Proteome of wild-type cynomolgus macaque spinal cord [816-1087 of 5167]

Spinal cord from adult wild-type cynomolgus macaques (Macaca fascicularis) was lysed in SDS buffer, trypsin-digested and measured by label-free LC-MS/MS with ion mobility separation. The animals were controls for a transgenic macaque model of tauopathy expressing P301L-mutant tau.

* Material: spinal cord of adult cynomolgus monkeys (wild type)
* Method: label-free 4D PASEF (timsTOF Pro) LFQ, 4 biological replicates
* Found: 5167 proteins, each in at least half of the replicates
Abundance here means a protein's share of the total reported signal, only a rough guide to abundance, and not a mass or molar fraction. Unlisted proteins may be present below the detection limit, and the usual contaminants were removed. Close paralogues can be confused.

{"gene_name": "NANS", "protein_name": "N-acetylneuraminate synthase", "abundance (%)": 0.012}
{"gene_name": "SUCLA2", "protein_name": "Succinate--CoA ligase [ADP-forming] subunit beta, mitochondrial", "abundance (%)": 0.012}
{"gene_name": "EGM_18692", "protein_name": "ubiquitinyl hydrolase 1", "abundance (%)": 0.012}
{"gene_name": "DNAJA1", "protein_name": "DnaJ heat shock protein family (Hsp40) member A1", "abundance (%)": 0.012}
{"gene_name": "XPO1", "protein_name": "Exportin 1", "abundance (%)": 0.012}
{"gene_name": "MAT2A", "protein_name": "S-adenosylmethionine synthase isoform type-2", "abundance (%)": 0.012}
{"gene_name": "EGM_19776", "protein_name": "Aldo-keto reductase family 1 member A1", "abundance (%)": 0.012}
{"gene_name": "PAK2", "protein_name": "non-specific serine/threonine protein kinase", "abundance (%)": 0.012}
{"gene_name": "ABCF2", "protein_name": "ATP binding cassette subfamily F member 2", "abundance (%)": 0.012}
{"gene_name": "MTARC2", "protein_name": "Mitochondrial amidoxime reducing component 2", "abundance (%)": 0.012}
{"gene_name": "GDPD4", "protein_name": "non-specific serine/threonine protein kinase", "abundance (%)": 0.012}
{"gene_name": "A0A8J8YDL6", "protein_name": "Heat shock protein beta-6", "abundance (%)": 0.012}
{"gene_name": "EGM_04595", "protein_name": "Rho-related GTP-binding protein RhoB", "abundance (%)": 0.012}
{"gene_name": "HMGCS1", "protein_name": "Hydroxymethylglutaryl-CoA synthase", "abundance (%)": 0.012}
{"gene_name": "AP3D1", "protein_name": "AP-3 complex subunit delta", "abundance (%)": 0.012}
{"gene_name": "EGM_04488", "protein_name": "Kinesin-like protein KIF1A", "abundance (%)": 0.012}
{"gene_name": "NDUFA5", "protein_name": "NADH dehydrogenase [ubiquinone] 1 alpha subcomplex subunit 5", "abundance (%)": 0.012}
{"gene_name": "COPS2", "protein_name": "Brain cDNA, clone: QnpA-16974, similar to human thyroid receptor interacting protein 15 (TRIP15)", "abundance (%)": 0.012}
{"gene_name": "DLG2", "protein_name": "Discs large MAGUK scaffold protein 2", "abundance (%)": 0.012}
{"gene_name": "EGM_05654", "protein_name": "Met-induced mitochondrial protein", "abundance (%)": 0.012}
{"gene_name": "PROSC", "protein_name": "Pyridoxal phosphate homeostasis protein", "abundance (%)": 0.012}
{"gene_name": "SUGT1", "protein_name": "SGT1 homolog, MIS12 kinetochore complex assembly cochaperone", "abundance (%)": 0.012}
{"gene_name": "EGM_15977", "protein_name": "Rabconnectin-3", "abundance (%)": 0.012}
{"gene_name": "TUBA4A", "protein_name": "Tubulin alpha-4A chain", "abundance (%)": 0.012}
{"gene_name": "RAB6A", "protein_name": "RAB6A, member RAS oncogene family", "abundance (%)": 0.012}
{"gene_name": "EGM_18699", "protein_name": "Amine oxidase", "abundance (%)": 0.012}
{"gene_name": "GMPR2", "protein_name": "GMP reductase", "abundance (%)": 0.012}
{"gene_name": "EGM_16549", "protein_name": "Proteasome subunit alpha type", "abundance (%)": 0.012}
{"gene_name": "EGM_08841", "protein_name": "Haloacid dehalogenase-like hydrolase domain-containing protein 2", "abundance (%)": 0.012}
{"gene_name": "BLVRB", "protein_name": "Biliverdin reductase B", "abundance (%)": 0.012}
{"gene_name": "RPS3A", "protein_name": "Small ribosomal subunit protein eS1", "abundance (%)": 0.012}
{"gene_name": "RAB35", "protein_name": "RAB35, member RAS oncogene family", "abundance (%)": 0.012}
{"gene_name": "KIF2A", "protein_name": "Kinesin-like protein", "abundance (%)": 0.012}
{"gene_name": "EGM_02396", "protein_name": "Cystatin-3", "abundance (%)": 0.012}
{"gene_name": "COPA", "protein_name": "Coatomer subunit alpha", "abundance (%)": 0.012}
{"gene_name": "HPRT1", "protein_name": "Hypoxanthine-guanine phosphoribosyltransferase", "abundance (%)": 0.012}
{"gene_name": "GNAZ", "protein_name": "G protein subunit alpha z", "abundance (%)": 0.012}
{"gene_name": "EGM_12661", "protein_name": "3-hydroxyisobutyrate dehydrogenase", "abundance (%)": 0.012}
{"gene_name": "EGM_06024", "protein_name": "Glucose 1,6-bisphosphate synthase", "abundance (%)": 0.012}
{"gene_name": "EGM_14434", "protein_name": "Vitamin D-binding protein", "abundance (%)": 0.012}
{"gene_name": "IQGAP1", "protein_name": "IQ motif containing GTPase activating protein 1", "abundance (%)": 0.012}
{"gene_name": "A0A2K5VBI1", "protein_name": "Testis cDNA, clone: QtsA-19047, similar to human G protein pathway suppressor 1 (GPS1), transcriptvariant 1", "abundance (%)": 0.012}
{"gene_name": "EGM_05788", "protein_name": "Oxidoreductase HTATIP2", "abundance (%)": 0.012}
{"gene_name": "PRKCD", "protein_name": "Protein kinase C delta type", "abundance (%)": 0.012}
{"gene_name": "EGM_10154", "protein_name": "ENTH domain-containing protein", "abundance (%)": 0.012}
{"gene_name": "IDH3B", "protein_name": "Isocitrate dehydrogenase [NAD] subunit beta, mitochondrial", "abundance (%)": 0.012}
{"gene_name": "PITPNB", "protein_name": "Phosphatidylinositol transfer protein beta", "abundance (%)": 0.012}
{"gene_name": "IDH3G", "protein_name": "Isocitrate dehydrogenase [NAD] subunit gamma, mitochondrial", "abundance (%)": 0.011}
{"gene_name": "EGM_04553", "protein_name": "EF-hand domain-containing protein", "abundance (%)": 0.011}
{"gene_name": "EGM_17687", "protein_name": "Elongation factor 1-delta", "abundance (%)": 0.011}
{"gene_name": "EGM_07861", "protein_name": "26S proteasome regulatory subunit S3", "abundance (%)": 0.011}
{"gene_name": "SNTA1", "protein_name": "Syntrophin alpha 1", "abundance (%)": 0.011}
{"gene_name": "TWF2", "protein_name": "Twinfilin actin binding protein 2", "abundance (%)": 0.011}
{"gene_name": "NEBL", "protein_name": "Nebulette", "abundance (%)": 0.011}
{"gene_name": "PRNP", "protein_name": "Major prion protein", "abundance (%)": 0.011}
{"gene_name": "EGM_09250", "protein_name": "Hsp90 co-chaperone Cdc37", "abundance (%)": 0.011}
{"gene_name": "A0A2K5WX99", "protein_name": "Macaca fascicularis brain cDNA clone: QtrA-16617, similar to human cytoskeleton associated protein 1 (CKAP1), mRNA, RefSeq: NM_001281.1", "abundance (%)": 0.011}
{"gene_name": "NUDT5", "protein_name": "Nudix hydrolase 5", "abundance (%)": 0.011}
{"gene_name": "ATP6V1C1", "protein_name": "V-type proton ATPase subunit C 1", "abundance (%)": 0.011}
{"gene_name": "KCNAB2", "protein_name": "Voltage-gated potassium channel subunit beta-2", "abundance (%)": 0.011}
{"gene_name": "COPS7A", "protein_name": "COP9 signalosome subunit 7A", "abundance (%)": 0.011}
{"gene_name": "EGM_11173", "protein_name": "Glycerol-3-phosphate dehydrogenase", "abundance (%)": 0.011}
{"gene_name": "NIPSNAP2", "protein_name": "Nipsnap homolog 2", "abundance (%)": 0.011}
{"gene_name": "SNX3", "protein_name": "Sorting nexin-3", "abundance (%)": 0.011}
{"gene_name": "EGM_20523", "protein_name": "NADH dehydrogenase [ubiquinone] 1 alpha subcomplex subunit 7", "abundance (%)": 0.011}
{"gene_name": "EGM_12617", "protein_name": "Protein ced-12-like protein", "abundance (%)": 0.011}
{"gene_name": "RPSA", "protein_name": "Small ribosomal subunit protein uS2", "abundance (%)": 0.011}
{"gene_name": "MB", "protein_name": "Myoglobin", "abundance (%)": 0.011}
{"gene_name": "FLII", "protein_name": "FLII actin remodeling protein", "abundance (%)": 0.011}
{"gene_name": "HIBCH", "protein_name": "3-hydroxyisobutyryl-CoA hydrolase", "abundance (%)": 0.011}
{"gene_name": "PARP1", "protein_name": "Poly [ADP-ribose] polymerase", "abundance (%)": 0.011}
{"gene_name": "A0A7N9CTB0", "protein_name": "Ornithine aminotransferase", "abundance (%)": 0.011}
{"gene_name": "A0A2K5TP89", "protein_name": "UBC core domain-containing protein", "abundance (%)": 0.011}
{"gene_name": "EGM_01194", "protein_name": "Brevican core protein", "abundance (%)": 0.011}
{"gene_name": "SNX6", "protein_name": "Sorting nexin 6", "abundance (%)": 0.011}
{"gene_name": "EGM_12559", "protein_name": "Drebrin-like protein", "abundance (%)": 0.011}
{"gene_name": "GYG1", "protein_name": "Brain cDNA, clone: QtrA-13656, similar to human glycogenin (GYG)", "abundance (%)": 0.011}
{"gene_name": "PA2G4", "protein_name": "Proliferation-associated 2G4", "abundance (%)": 0.011}
{"gene_name": "COPB1", "protein_name": "Coatomer subunit beta", "abundance (%)": 0.011}
{"gene_name": "EGM_15489", "protein_name": "Glucosamine-6-phosphate isomerase", "abundance (%)": 0.011}
{"gene_name": "SPTB", "protein_name": "Spectrin beta chain", "abundance (%)": 0.011}
{"gene_name": "STAMBP", "protein_name": "STAM binding protein", "abundance (%)": 0.011}
{"gene_name": "DAAM2", "protein_name": "Dishevelled associated activator of morphogenesis 2", "abundance (%)": 0.011}
{"gene_name": "SLC6A1", "protein_name": "Transporter", "abundance (%)": 0.011}
{"gene_name": "EGM_11622", "protein_name": "Major vault protein", "abundance (%)": 0.011}
{"gene_name": "PDHX", "protein_name": "Dihydrolipoamide acetyltransferase component of pyruvate dehydrogenase complex", "abundance (%)": 0.011}
{"gene_name": "SYNM", "protein_name": "Synemin", "abundance (%)": 0.011}
{"gene_name": "MTHFD1", "protein_name": "C-1-tetrahydrofolate synthase, cytoplasmic", "abundance (%)": 0.011}
{"gene_name": "NDUFA13", "protein_name": "NADH dehydrogenase [ubiquinone] 1 alpha subcomplex subunit 13", "abundance (%)": 0.011}
{"gene_name": "UBE2O", "protein_name": "Ubiquitin conjugating enzyme E2 O", "abundance (%)": 0.011}
{"gene_name": "EGM_13248", "protein_name": "Adenylyl cyclase-associated protein", "abundance (%)": 0.011}
{"gene_name": "EGM_21273", "protein_name": "Protein linking IAP with cytoskeleton 2", "abundance (%)": 0.011}
{"gene_name": "TARS1", "protein_name": "threonine--tRNA ligase", "abundance (%)": 0.011}
{"gene_name": "A0A2K5WAH1", "protein_name": "X-ray repair cross complementing 6", "abundance (%)": 0.011}
{"gene_name": "RPLP0", "protein_name": "60S acidic ribosomal protein P0", "abundance (%)": 0.011}
{"gene_name": "HMOX2", "protein_name": "Heme oxygenase 2", "abundance (%)": 0.011}
{"gene_name": "Q5ISP1", "protein_name": "Rabphilin 3A", "abundance (%)": 0.011}
{"gene_name": "PRKACB", "protein_name": "cAMP-dependent protein kinase", "abundance (%)": 0.011}
{"gene_name": "A0A7N9DET8", "protein_name": "Cytochrome c oxidase subunit", "abundance (%)": 0.011}
{"gene_name": "LAMP2", "protein_name": "Lysosomal associated membrane protein 2", "abundance (%)": 0.011}
{"gene_name": "GNAI3", "protein_name": "G protein subunit alpha i3", "abundance (%)": 0.011}
{"gene_name": "EGM_19529", "protein_name": "Solute carrier family 2, facilitated glucose transporter member 1", "abundance (%)": 0.011}
{"gene_name": "PDCD5", "protein_name": "Programmed cell death 5", "abundance (%)": 0.011}
{"gene_name": "RALB", "protein_name": "Ras-related protein Ral-B", "abundance (%)": 0.011}
{"gene_name": "A0A2K5WYE8", "protein_name": "GTP-binding protein SAR1a", "abundance (%)": 0.011}
{"gene_name": "SHTN1", "protein_name": "Shootin-1", "abundance (%)": 0.011}
{"gene_name": "HARS1", "protein_name": "histidine--tRNA ligase", "abundance (%)": 0.011}
{"gene_name": "EGM_07972", "protein_name": "protein-serine/threonine phosphatase", "abundance (%)": 0.01}
{"gene_name": "EGM_12095", "protein_name": "Collagen alpha-1(VI) chain", "abundance (%)": 0.01}
{"gene_name": "CNRIP1", "protein_name": "CB1 cannabinoid receptor-interacting protein 1", "abundance (%)": 0.01}
{"gene_name": "LY6H", "protein_name": "Lymphocyte antigen 6 complex locus H protein", "abundance (%)": 0.01}
{"gene_name": "NDUFA6", "protein_name": "NADH dehydrogenase [ubiquinone] 1 alpha subcomplex subunit 6", "abundance (%)": 0.01}
{"gene_name": "RPL5", "protein_name": "Large ribosomal subunit protein uL18", "abundance (%)": 0.01}
{"gene_name": "ELOB", "protein_name": "Elongin B", "abundance (%)": 0.01}
{"gene_name": "EGM_19719", "protein_name": "Ribosomal protein L23/L25 N-terminal domain-containing protein", "abundance (%)": 0.01}
{"gene_name": "MAP1LC3A", "protein_name": "Macaca fascicularis brain cDNA clone: QflA-18737, similar to human microtubule-associated protein 1 light chain 3 alpha(MAP1LC3A), transcript variant 1, mRNA, RefSeq: NM_032514.2", "abundance (%)": 0.01}
{"gene_name": "RPL4", "protein_name": "Large ribosomal subunit protein uL4", "abundance (%)": 0.01}
{"gene_name": "A0A7N9C748", "protein_name": "Ig-like domain-containing protein", "abundance (%)": 0.01}
{"gene_name": "CACNA2D1", "protein_name": "Calcium voltage-gated channel auxiliary subunit alpha2delta 1", "abundance (%)": 0.01}
{"gene_name": "PTPRD", "protein_name": "protein-tyrosine-phosphatase", "abundance (%)": 0.01}
{"gene_name": "SND1", "protein_name": "Staphylococcal nuclease domain-containing protein", "abundance (%)": 0.01}
{"gene_name": "DCXR", "protein_name": "Dicarbonyl and L-xylulose reductase", "abundance (%)": 0.01}
{"gene_name": "MACROH2A1", "protein_name": "Core histone macro-H2A", "abundance (%)": 0.01}
{"gene_name": "PSMC2", "protein_name": "26S proteasome regulatory subunit 7", "abundance (%)": 0.01}
{"gene_name": "EXOC2", "protein_name": "Exocyst complex component 2", "abundance (%)": 0.01}
{"gene_name": "HSD17B11", "protein_name": "Estradiol 17-beta-dehydrogenase 11", "abundance (%)": 0.01}
{"gene_name": "EGM_10544", "protein_name": "Macaca fascicularis brain cDNA clone: QbsB-10105, similar to human proteasome regulatory particle subunit p44S10 (p44S10), mRNA, RefSeq: NM_014814.1", "abundance (%)": 0.01}
{"gene_name": "EGM_18018", "protein_name": "Annexin", "abundance (%)": 0.01}
{"gene_name": "EGM_01602", "protein_name": "Laminin subunit gamma-1", "abundance (%)": 0.01}
{"gene_name": "A0A8J8Y7Q3", "protein_name": "Testis cDNA clone: QtsA-20009, similar to human proteasome (prosome, macropain) 26S subunit, non-ATPase,11 (PSMD11)", "abundance (%)": 0.01}
{"gene_name": "RPS4X", "protein_name": "40S ribosomal protein S4", "abundance (%)": 0.01}
{"gene_name": "I7GN66", "protein_name": "Lysophosphatidic acid receptor 1", "abundance (%)": 0.01}
{"gene_name": "SCG2", "protein_name": "Secretogranin-2", "abundance (%)": 0.01}
{"gene_name": "CSDE1", "protein_name": "Cold shock domain containing E1", "abundance (%)": 0.01}
{"gene_name": "EGM_14199", "protein_name": "LIM zinc-binding domain-containing protein", "abundance (%)": 0.01}
{"gene_name": "EGM_20813", "protein_name": "Heterogeneous nuclear ribonucleoprotein D0", "abundance (%)": 0.01}
{"gene_name": "CTNNA2", "protein_name": "Catenin alpha 2", "abundance (%)": 0.01}
{"gene_name": "PCYOX1", "protein_name": "Prenylcysteine oxidase 1", "abundance (%)": 0.01}
{"gene_name": "HSPB8", "protein_name": "Heat shock protein beta-8", "abundance (%)": 0.01}
{"gene_name": "EGM_20141", "protein_name": "Chloride intracellular channel protein", "abundance (%)": 0.01}
{"gene_name": "EIF3A", "protein_name": "Eukaryotic translation initiation factor 3 subunit A", "abundance (%)": 0.01}
{"gene_name": "METTL7A", "protein_name": "Methyltransferase like 7A", "abundance (%)": 0.01}
{"gene_name": "SCCPDH", "protein_name": "Saccharopine dehydrogenase (putative)", "abundance (%)": 0.01}
{"gene_name": "SCIN", "protein_name": "Scinderin", "abundance (%)": 0.0099}
{"gene_name": "ACSBG1", "protein_name": "Long-chain-fatty-acid--CoA ligase ACSBG1", "abundance (%)": 0.0099}
{"gene_name": "ADAM22", "protein_name": "ADAM metallopeptidase domain 22", "abundance (%)": 0.0099}
{"gene_name": "HSPG2", "protein_name": "Heparan sulfate proteoglycan 2", "abundance (%)": 0.0099}
{"gene_name": "GSR", "protein_name": "Glutathione reductase", "abundance (%)": 0.0099}
{"gene_name": "SH3BGRL", "protein_name": "Adapter SH3BGRL", "abundance (%)": 0.0099}
{"gene_name": "ANXA4", "protein_name": "Annexin", "abundance (%)": 0.0099}
{"gene_name": "EGM_14473", "protein_name": "Ubiquitin-like modifier-activating enzyme 6", "abundance (%)": 0.0099}
{"gene_name": "TJP1", "protein_name": "Tight junction protein 1", "abundance (%)": 0.0099}
{"gene_name": "EGM_09407", "protein_name": "Epidermal growth factor receptor substrate 15-like 1", "abundance (%)": 0.0099}
{"gene_name": "ACO1", "protein_name": "Aconitase 1", "abundance (%)": 0.0099}
{"gene_name": "CUL2", "protein_name": "Cullin-2", "abundance (%)": 0.0099}
{"gene_name": "MCAM", "protein_name": "Melanoma cell adhesion molecule", "abundance (%)": 0.0098}
{"gene_name": "PPP2R2A", "protein_name": "Serine/threonine-protein phosphatase 2A 55 kDa regulatory subunit B alpha isoform", "abundance (%)": 0.0098}
{"gene_name": "NDUFB9", "protein_name": "NADH dehydrogenase [ubiquinone] 1 beta subcomplex subunit 9", "abundance (%)": 0.0098}
{"gene_name": "RAB1B", "protein_name": "Ras-related protein Rab-1B", "abundance (%)": 0.0098}
{"gene_name": "NAGK", "protein_name": "N-acetyl-D-glucosamine kinase", "abundance (%)": 0.0098}
{"gene_name": "EGM_20434", "protein_name": "Syntaxin-binding protein 3", "abundance (%)": 0.0098}
{"gene_name": "GSS", "protein_name": "Glutathione synthetase", "abundance (%)": 0.0098}
{"gene_name": "PLCB1", "protein_name": "1-phosphatidylinositol 4,5-bisphosphate phosphodiesterase", "abundance (%)": 0.0098}
{"gene_name": "CLASP1", "protein_name": "Cytoplasmic linker associated protein 1", "abundance (%)": 0.0098}
{"gene_name": "CTTN", "protein_name": "Cortactin", "abundance (%)": 0.0098}
{"gene_name": "H1-4", "protein_name": "H1.4 linker histone, cluster member", "abundance (%)": 0.0097}
{"gene_name": "ITGB4", "protein_name": "Integrin beta", "abundance (%)": 0.0097}
{"gene_name": "EGM_05494", "protein_name": "Guanine nucleotide-binding protein subunit gamma", "abundance (%)": 0.0097}
{"gene_name": "NDUFS8", "protein_name": "NADH dehydrogenase [ubiquinone] iron-sulfur protein 8, mitochondrial", "abundance (%)": 0.0097}
{"gene_name": "EGM_00657", "protein_name": "CXXC motif containing zinc binding protein", "abundance (%)": 0.0097}
{"gene_name": "PSMB5", "protein_name": "Proteasome subunit beta", "abundance (%)": 0.0096}
{"gene_name": "COPB2", "protein_name": "Coatomer subunit beta'", "abundance (%)": 0.0096}
{"gene_name": "EIF4A1", "protein_name": "Eukaryotic initiation factor 4A-I", "abundance (%)": 0.0096}
{"gene_name": "EGM_02839", "protein_name": "SET binding factor 1", "abundance (%)": 0.0096}
{"gene_name": "ABCD3", "protein_name": "ATP binding cassette subfamily D member 3", "abundance (%)": 0.0096}
{"gene_name": "MATR3", "protein_name": "Matrin 3", "abundance (%)": 0.0095}
{"gene_name": "STXBP6", "protein_name": "Syntaxin binding protein 6", "abundance (%)": 0.0095}
{"gene_name": "PCCA", "protein_name": "Propionyl-CoA carboxylase alpha chain, mitochondrial", "abundance (%)": 0.0095}
{"gene_name": "FNBP1", "protein_name": "Formin binding protein 1", "abundance (%)": 0.0095}
{"gene_name": "A0A8J8XUL9", "protein_name": "Brain cDNA, clone: QflA-12322, similar to human ganglioside-induced differentiation-associated protein1-like 1 (GDAP1L1)", "abundance (%)": 0.0095}
{"gene_name": "A0A2K5W6A0", "protein_name": "Proteasome subunit alpha type", "abundance (%)": 0.0095}
{"gene_name": "RPL3", "protein_name": "Large ribosomal subunit protein uL3", "abundance (%)": 0.0095}
{"gene_name": "CHORDC1", "protein_name": "Cysteine and histidine-rich domain-containing protein 1", "abundance (%)": 0.0095}
{"gene_name": "L1CAM", "protein_name": "L1 cell adhesion molecule", "abundance (%)": 0.0094}
{"gene_name": "CAPG", "protein_name": "Capping actin protein, gelsolin like", "abundance (%)": 0.0094}
{"gene_name": "EGM_04371", "protein_name": "Cullin family profile domain-containing protein", "abundance (%)": 0.0094}
{"gene_name": "EGM_02721", "protein_name": "STI1 domain-containing protein", "abundance (%)": 0.0094}
{"gene_name": "PPM1A", "protein_name": "protein-serine/threonine phosphatase", "abundance (%)": 0.0094}
{"gene_name": "A0A2K5WDB1", "protein_name": "PABS domain-containing protein", "abundance (%)": 0.0094}
{"gene_name": "EGM_18508", "protein_name": "CD99 antigen", "abundance (%)": 0.0094}
{"gene_name": "GSPT1", "protein_name": "G1 to S phase transition 1", "abundance (%)": 0.0094}
{"gene_name": "EIF6", "protein_name": "Eukaryotic translation initiation factor 6", "abundance (%)": 0.0094}
{"gene_name": "DLG1", "protein_name": "Discs large MAGUK scaffold protein 1", "abundance (%)": 0.0093}
{"gene_name": "MAPK8IP3", "protein_name": "Mitogen-activated protein kinase 8 interacting protein 3", "abundance (%)": 0.0093}
{"gene_name": "COPS5", "protein_name": "COP9 signalosome subunit 5", "abundance (%)": 0.0093}
{"gene_name": "MYO6", "protein_name": "Unconventional myosin-VI", "abundance (%)": 0.0093}
{"gene_name": "ALDH1L1", "protein_name": "10-formyltetrahydrofolate dehydrogenase", "abundance (%)": 0.0093}
{"gene_name": "A0A2K5TNH7", "protein_name": "Myosin light chain 6", "abundance (%)": 0.0093}
{"gene_name": "EGM_20969", "protein_name": "D-dopachrome decarboxylase", "abundance (%)": 0.0093}
{"gene_name": "MFN2", "protein_name": "Mitofusin 2", "abundance (%)": 0.0092}
{"gene_name": "AFDN", "protein_name": "Afadin, adherens junction formation factor", "abundance (%)": 0.0092}
{"gene_name": "NT5DC1", "protein_name": "5-nucleotidase domain containing 1", "abundance (%)": 0.0092}
{"gene_name": "HEBP1", "protein_name": "Heme binding protein 1", "abundance (%)": 0.0092}
{"gene_name": "PPP2R5D", "protein_name": "Serine/threonine-protein phosphatase 2A 56 kDa regulatory subunit", "abundance (%)": 0.0092}
{"gene_name": "EGM_20137", "protein_name": "Valine--tRNA ligase", "abundance (%)": 0.0092}
{"gene_name": "OSBPL1A", "protein_name": "Oxysterol-binding protein", "abundance (%)": 0.0092}
{"gene_name": "SERBP1", "protein_name": "Testis cDNA clone: QtsA-10375, similar to human PAI-1 mRNA-binding protein (PAI-RBP1)", "abundance (%)": 0.0091}
{"gene_name": "EGM_02268", "protein_name": "Receptor-type tyrosine-protein phosphatase alpha", "abundance (%)": 0.0091}
{"gene_name": "EGM_20870", "protein_name": "Glutamate--cysteine ligase", "abundance (%)": 0.0091}
{"gene_name": "PEPD", "protein_name": "Peptidase D", "abundance (%)": 0.0091}
{"gene_name": "APPL1", "protein_name": "Adaptor protein, phosphotyrosine interacting with PH domain and leucine zipper 1", "abundance (%)": 0.0091}
{"gene_name": "EGM_09019", "protein_name": "NADH dehydrogenase [ubiquinone] iron-sulfur protein 7, mitochondrial", "abundance (%)": 0.009}
{"gene_name": "EGM_00856", "protein_name": "Calponin", "abundance (%)": 0.009}
{"gene_name": "OXCT1", "protein_name": "Succinyl-CoA:3-ketoacid-coenzyme A transferase", "abundance (%)": 0.009}
{"gene_name": "EGM_11340", "protein_name": "Small ribosomal subunit protein uS5", "abundance (%)": 0.009}
{"gene_name": "EGM_17131", "protein_name": "Ferritin", "abundance (%)": 0.009}
{"gene_name": "EGM_09690", "protein_name": "RRM domain-containing protein", "abundance (%)": 0.009}
{"gene_name": "GNB4", "protein_name": "G protein subunit beta 4", "abundance (%)": 0.009}
{"gene_name": "ABR", "protein_name": "Active breakpoint cluster region-related protein", "abundance (%)": 0.009}
{"gene_name": "TPD52", "protein_name": "Tumor protein D52", "abundance (%)": 0.009}
{"gene_name": "ABI1", "protein_name": "Abl interactor 1", "abundance (%)": 0.009}
{"gene_name": "PPP3R1", "protein_name": "Protein phosphatase 3 regulatory subunit B, alpha", "abundance (%)": 0.009}
{"gene_name": "RTRAF", "protein_name": "RNA transcription, translation and transport factor protein", "abundance (%)": 0.0089}
{"gene_name": "ADAM23", "protein_name": "ADAM metallopeptidase domain 23", "abundance (%)": 0.0089}
{"gene_name": "MAP2K2", "protein_name": "Mitogen-activated protein kinase kinase 2", "abundance (%)": 0.0089}
{"gene_name": "EGM_01605", "protein_name": "RNA helicase", "abundance (%)": 0.0089}
{"gene_name": "EGM_12481", "protein_name": "Ribosome maturation protein SBDS", "abundance (%)": 0.0089}
{"gene_name": "ACADM", "protein_name": "Medium-chain specific acyl-CoA dehydrogenase, mitochondrial", "abundance (%)": 0.0089}
{"gene_name": "SEC31A", "protein_name": "SEC31 homolog A, COPII coat complex component", "abundance (%)": 0.0089}
{"gene_name": "ECPAS", "protein_name": "Ecm29 proteasome adaptor and scaffold", "abundance (%)": 0.0089}
{"gene_name": "EGM_04289", "protein_name": "Bifunctional purine biosynthesis protein ATIC", "abundance (%)": 0.0088}
{"gene_name": "A0A2K5VMU6", "protein_name": "K Homology domain-containing protein", "abundance (%)": 0.0088}
{"gene_name": "A0A7N9D6Q1", "protein_name": "Tubulin beta chain", "abundance (%)": 0.0088}
{"gene_name": "GAS7", "protein_name": "Growth arrest specific 7", "abundance (%)": 0.0088}
{"gene_name": "AIFM1", "protein_name": "Apoptosis inducing factor mitochondria associated 1", "abundance (%)": 0.0088}
{"gene_name": "CADM2", "protein_name": "Cell adhesion molecule 2", "abundance (%)": 0.0088}
{"gene_name": "PSMA1", "protein_name": "Proteasome subunit alpha type-1", "abundance (%)": 0.0088}
{"gene_name": "XPOT", "protein_name": "Exportin-T", "abundance (%)": 0.0087}
{"gene_name": "BPNT1", "protein_name": "3(2), 5-bisphosphate nucleotidase 1", "abundance (%)": 0.0087}
{"gene_name": "EGM_14932", "protein_name": "Delta-catenin", "abundance (%)": 0.0087}
{"gene_name": "EGM_15223", "protein_name": "Metallo-beta-lactamase domain-containing protein 2", "abundance (%)": 0.0087}
{"gene_name": "ROCK2", "protein_name": "non-specific serine/threonine protein kinase", "abundance (%)": 0.0087}
{"gene_name": "DLG4", "protein_name": "Discs large MAGUK scaffold protein 4", "abundance (%)": 0.0087}
{"gene_name": "GNB5", "protein_name": "G protein subunit beta 5", "abundance (%)": 0.0087}
{"gene_name": "ATP5PF", "protein_name": "ATP synthase peripheral stalk subunit F6, mitochondrial", "abundance (%)": 0.0087}
{"gene_name": "I7G2A8", "protein_name": "protein-ribulosamine 3-kinase", "abundance (%)": 0.0087}
{"gene_name": "EGM_05337", "protein_name": "carnitine O-palmitoyltransferase", "abundance (%)": 0.0087}
{"gene_name": "SLC6A5", "protein_name": "Transporter", "abundance (%)": 0.0087}
{"gene_name": "A0A7N9CD09", "protein_name": "Macaca fascicularis brain cDNA clone: QbsB-10932, similar to human proteasome (prosome, macropain) 26S subunit, ATPase, 5(PSMC5), mRNA, RefSeq: NM_002805.4", "abundance (%)": 0.0087}
{"gene_name": "NDUFA2", "protein_name": "NADH dehydrogenase [ubiquinone] 1 alpha subcomplex subunit 2", "abundance (%)": 0.0087}
{"gene_name": "CYB5A", "protein_name": "Cytochrome b5 type A", "abundance (%)": 0.0087}
{"gene_name": "ARF6", "protein_name": "ADP ribosylation factor 6", "abundance (%)": 0.0086}
{"gene_name": "APEH", "protein_name": "Acylamino-acid-releasing enzyme", "abundance (%)": 0.0086}
{"gene_name": "EGM_17701", "protein_name": "Epiplakin", "abundance (%)": 0.0086}
{"gene_name": "EGM_03419", "protein_name": "Neuronal kinesin heavy chain", "abundance (%)": 0.0086}
{"gene_name": "KYAT3", "protein_name": "Kynurenine aminotransferase 3", "abundance (%)": 0.0086}
{"gene_name": "EGM_08321", "protein_name": "Lambda-crystallin-like protein", "abundance (%)": 0.0086}
{"gene_name": "LRRC47", "protein_name": "Leucine rich repeat containing 47", "abundance (%)": 0.0086}
{"gene_name": "A0A2K5TL28", "protein_name": "Protein kinase domain-containing protein", "abundance (%)": 0.0086}
{"gene_name": "DCN", "protein_name": "Decorin", "abundance (%)": 0.0086}
{"gene_name": "IPO7", "protein_name": "Importin 7", "abundance (%)": 0.0086}
{"gene_name": "G8F3E7", "protein_name": "NADH dehydrogenase [ubiquinone] 1 beta subcomplex subunit 8, mitochondrial", "abundance (%)": 0.0086}
{"gene_name": "TSG101", "protein_name": "Tumor susceptibility 101", "abundance (%)": 0.0086}
{"gene_name": "EGM_19130", "protein_name": "Septin", "abundance (%)": 0.0086}
{"gene_name": "BAG6", "protein_name": "Large proline-rich protein BAG6", "abundance (%)": 0.0086}
{"gene_name": "HSDL2", "protein_name": "Hydroxysteroid dehydrogenase like 2", "abundance (%)": 0.0085}
{"gene_name": "AP2S1", "protein_name": "AP complex subunit sigma", "abundance (%)": 0.0085}
{"gene_name": "CKAP4", "protein_name": "Cytoskeleton associated protein 4", "abundance (%)": 0.0085}
{"gene_name": "CPLX1", "protein_name": "Complexin-1", "abundance (%)": 0.0085}
{"gene_name": "IARS2", "protein_name": "Isoleucine--tRNA ligase, mitochondrial", "abundance (%)": 0.0085}
{"gene_name": "ME3", "protein_name": "Malic enzyme", "abundance (%)": 0.0085}
{"gene_name": "EGM_11365", "protein_name": "ABC transporter domain-containing protein", "abundance (%)": 0.0085}